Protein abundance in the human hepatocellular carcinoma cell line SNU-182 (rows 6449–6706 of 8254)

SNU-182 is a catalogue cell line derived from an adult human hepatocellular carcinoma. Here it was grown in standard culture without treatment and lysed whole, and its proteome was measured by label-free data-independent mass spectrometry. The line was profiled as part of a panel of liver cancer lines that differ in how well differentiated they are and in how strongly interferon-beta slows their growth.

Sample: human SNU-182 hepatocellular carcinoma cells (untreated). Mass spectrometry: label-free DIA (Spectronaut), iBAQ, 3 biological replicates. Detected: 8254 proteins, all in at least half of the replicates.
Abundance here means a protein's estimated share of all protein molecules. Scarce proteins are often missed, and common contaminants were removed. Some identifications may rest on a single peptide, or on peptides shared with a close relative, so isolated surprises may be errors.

6449. LENG8	1.5 ppm
6450. TMED3	1.5 ppm
6451. GBA2	1.5 ppm
6452. ITPKA	1.5 ppm
6453. TFPT	1.4 ppm
6454. CKMT1A	1.4 ppm
6455. TUBB8	1.4 ppm
6456. TUT7	1.4 ppm
6457. NAF1	1.4 ppm
6458. IFIT1	1.4 ppm
6459. FMO5	1.4 ppm
6460. CENPK	1.4 ppm
6461. CTNNAL1	1.4 ppm
6462. PEX10	1.4 ppm
6463. DPH1	1.4 ppm
6464. ZNF330	1.4 ppm
6465. RYBP	1.4 ppm
6466. METTL2B	1.4 ppm
6467. ZNF280C	1.4 ppm
6468. DNAJC16	1.4 ppm
6469. BOK	1.4 ppm, seen in 2 of 3
6470. RNASE4	1.4 ppm
6471. SFT2D2	1.4 ppm, seen in 2 of 3
6472. RSBN1L	1.4 ppm
6473. REPIN1	1.4 ppm
6474. RHOBTB3	1.4 ppm
6475. SRD5A3	1.4 ppm
6476. PRELID1	1.4 ppm
6477. SBNO2	1.4 ppm
6478. MRNIP	1.4 ppm
6479. F2RL1	1.4 ppm
6480. TDRP	1.4 ppm
6481. AZI2	1.4 ppm
6482. NEK9	1.4 ppm
6483. TRIM44	1.4 ppm
6484. UBE2E2	1.4 ppm
6485. ABHD3	1.4 ppm
6486. WDR62	1.4 ppm
6487. ERCC6	1.4 ppm
6488. FIGNL1	1.4 ppm
6489. FGD5	1.4 ppm
6490. VAMP4	1.4 ppm
6491. RAB3IL1	1.4 ppm, seen in 2 of 3
6492. CARD16	1.4 ppm
6493. CTDNEP1	1.4 ppm
6494. SH3GL3	1.4 ppm
6495. JADE1	1.4 ppm
6496. TEFM	1.4 ppm
6497. USP34	1.4 ppm
6498. COA8	1.4 ppm
6499. DNAJB9	1.4 ppm
6500. DMXL1	1.4 ppm
6501. HAUS7	1.4 ppm
6502. USH1C	1.4 ppm, seen in 2 of 3
6503. DTX3L	1.4 ppm
6504. COLGALT2	1.4 ppm
6505. ZNF646	1.4 ppm
6506. SAMD9	1.4 ppm
6507. TASOR2	1.4 ppm
6508. PLXDC2	1.4 ppm
6509. PAFAH2	1.4 ppm
6510. GDPD1	1.4 ppm
6511. INTS12	1.4 ppm
6512. ZNF143	1.4 ppm
6513. NSMCE1	1.4 ppm, seen in 2 of 3
6514. GRB7	1.4 ppm
6515. METTL21A	1.4 ppm
6516. FHIT	1.4 ppm
6517. INPP5F	1.4 ppm
6518. PATZ1	1.4 ppm
6519. CACTIN	1.4 ppm
6520. HSPG2	1.4 ppm
6521. PAXIP1	1.4 ppm
6522. TECPR2	1.3 ppm
6523. TMEM88	1.3 ppm
6524. TANK	1.3 ppm
6525. ZFAND2B	1.3 ppm
6526. GBE1	1.3 ppm
6527. LYSMD2	1.3 ppm
6528. MEN1	1.3 ppm
6529. RALGAPA1	1.3 ppm
6530. RBKS	1.3 ppm
6531. MCC	1.3 ppm
6532. SBF1	1.3 ppm
6533. AKR1C4	1.3 ppm
6534. SS18L1	1.3 ppm
6535. CTNNA2	1.3 ppm
6536. HMGCR	1.3 ppm
6537. CHPT1	1.3 ppm
6538. PINX1	1.3 ppm
6539. KLHL11	1.3 ppm
6540. CA5B	1.3 ppm
6541. LGALS8	1.3 ppm
6542. MYO5C	1.3 ppm
6543. BMI1	1.3 ppm
6544. RBIS	1.3 ppm
6545. FAM219A	1.3 ppm
6546. ATP13A3	1.3 ppm
6547. MISP	1.3 ppm
6548. PTOV1	1.3 ppm
6549. PDGFC	1.3 ppm
6550. FAM221A	1.3 ppm
6551. ZSWIM8	1.3 ppm
6552. WWC2	1.3 ppm
6553. TMT1A	1.3 ppm
6554. IFRD2	1.3 ppm
6555. RAVER2	1.3 ppm
6556. CCDC9B	1.3 ppm
6557. TRUB2	1.3 ppm
6558. ATG2A	1.3 ppm
6559. UQCC4	1.3 ppm
6560. TOP1MT	1.3 ppm
6561. LENG9	1.3 ppm
6562. KDM5B	1.3 ppm
6563. EMILIN1	1.3 ppm
6564. LPIN1	1.3 ppm
6565. B4GALT5	1.3 ppm
6566. RGS20	1.3 ppm
6567. DNAJC6	1.3 ppm
6568. SSH1	1.3 ppm
6569. STC2	1.3 ppm
6570. INPP5A	1.3 ppm
6571. EXTL2	1.3 ppm
6572. PTPN13	1.3 ppm
6573. ATG4A	1.3 ppm
6574. N4BP1	1.3 ppm
6575. GPN2	1.3 ppm
6576. CMTM7	1.3 ppm, seen in 2 of 3
6577. HS6ST2	1.3 ppm
6578. IL16	1.3 ppm, seen in 2 of 3
6579. CCDC28A	1.3 ppm
6580. KIF1A	1.3 ppm
6581. FANCD2	1.3 ppm
6582. PNPLA2	1.3 ppm
6583. STIM2	1.3 ppm
6584. CACUL1	1.3 ppm
6585. MTO1	1.3 ppm
6586. NPHP3	1.3 ppm
6587. ATM	1.3 ppm
6588. DGKZ	1.3 ppm
6589. CCPG1	1.3 ppm
6590. LRRC14	1.3 ppm
6591. PCF11	1.3 ppm
6592. ABCB8	1.3 ppm
6593. DLC1	1.3 ppm
6594. TOR3A	1.3 ppm
6595. CEP192	1.2 ppm
6596. TCTN3	1.2 ppm
6597. WDTC1	1.2 ppm
6598. SIK2	1.2 ppm
6599. KHDC4	1.2 ppm
6600. MITF	1.2 ppm
6601. SERPINB5	1.2 ppm, seen in 2 of 3
6602. C6orf89	1.2 ppm
6603. CBX2	1.2 ppm
6604. EFR3B	1.2 ppm
6605. SLC38A2	1.2 ppm
6606. TNRC6B	1.2 ppm
6607. RTN4R	1.2 ppm
6608. TTC7A	1.2 ppm
6609. RRAGA	1.2 ppm
6610. DOCK6	1.2 ppm
6611. IL6ST	1.2 ppm
6612. CADM3	1.2 ppm
6613. PIK3C2B	1.2 ppm
6614. SNX14	1.2 ppm
6615. DYNC2I2	1.2 ppm
6616. GARRE1	1.2 ppm
6617. TUBE1	1.2 ppm
6618. APBB1	1.2 ppm
6619. TAPT1	1.2 ppm
6620. CERCAM	1.2 ppm
6621. TSC1	1.2 ppm
6622. DUSP1	1.2 ppm
6623. XPR1	1.2 ppm
6624. PPP3CC	1.2 ppm
6625. SORL1	1.2 ppm
6626. MYO5B	1.2 ppm
6627. NDUFAF6	1.2 ppm
6628. AKAP11	1.2 ppm
6629. SLC49A4	1.2 ppm
6630. CDK5RAP2	1.2 ppm
6631. ING1	1.2 ppm
6632. RNF14	1.2 ppm
6633. DHX34	1.2 ppm
6634. DHRS13	1.2 ppm
6635. RAD54B	1.2 ppm
6636. GLTPD2	1.2 ppm, seen in 2 of 3
6637. PPM1M	1.2 ppm
6638. PDE7A	1.2 ppm
6639. DSCC1	1.2 ppm
6640. FPGS	1.2 ppm
6641. DUSP14	1.2 ppm, seen in 2 of 3
6642. KIF13B	1.2 ppm
6643. ARHGAP45	1.2 ppm
6644. FAM193A	1.2 ppm
6645. ST7	1.2 ppm
6646. AP4E1	1.2 ppm
6647. CD82	1.2 ppm
6648. CLMN	1.2 ppm
6649. GRPEL2	1.2 ppm
6650. MSMO1	1.2 ppm
6651. ZFC3H1	1.2 ppm
6652. DOCK10	1.2 ppm
6653. TRAPPC9	1.2 ppm
6654. RPP25	1.2 ppm, seen in 2 of 3
6655. TMEM242	1.2 ppm
6656. SESN2	1.2 ppm
6657. CENPS	1.2 ppm
6658. INTS8	1.2 ppm
6659. RIC1	1.2 ppm
6660. TTC39C	1.2 ppm
6661. FBXO38	1.2 ppm
6662. KLF16	1.2 ppm
6663. RBMS3	1.2 ppm, seen in 2 of 3
6664. SLC39A6	1.1 ppm
6665. ATR	1.1 ppm
6666. DDHD1	1.1 ppm
6667. SLFN5	1.1 ppm
6668. ATF7IP	1.1 ppm
6669. BRAF	1.1 ppm
6670. NEGR1	1.1 ppm
6671. PLCD3	1.1 ppm
6672. OXR1	1.1 ppm
6673. SIN3B	1.1 ppm
6674. ELOVL1	1.1 ppm
6675. ITPKC	1.1 ppm
6676. CHD3	1.1 ppm
6677. PRXL2B	1.1 ppm
6678. MEX3B	1.1 ppm
6679. ATG14	1.1 ppm
6680. FBXL8	1.1 ppm
6681. FAAP100	1.1 ppm
6682. INPP5D	1.1 ppm
6683. PDE1C	1.1 ppm
6684. ING5	1.1 ppm
6685. COQ3	1.1 ppm
6686. CD99	1.1 ppm
6687. SNX11	1.1 ppm
6688. GNPTG	1.1 ppm
6689. NSD3	1.1 ppm
6690. ERN1	1.1 ppm
6691. PTPRG	1.1 ppm
6692. CEBPZOS	1.1 ppm
6693. CAMKMT	1.1 ppm
6694. LDOC1	1.1 ppm
6695. KIRREL3-AS3	1.1 ppm
6696. MERTK	1.1 ppm
6697. HELZ2	1.1 ppm
6698. SLC23A2	1.1 ppm
6699. ARAP3	1.1 ppm
6700. BTBD10	1.1 ppm
6701. ASB1	1.1 ppm
6702. RBM23	1.1 ppm
6703. C9orf50	1.1 ppm
6704. AP5S1	1.1 ppm
6705. ITPR3	1.1 ppm
6706. CASP10	1.1 ppm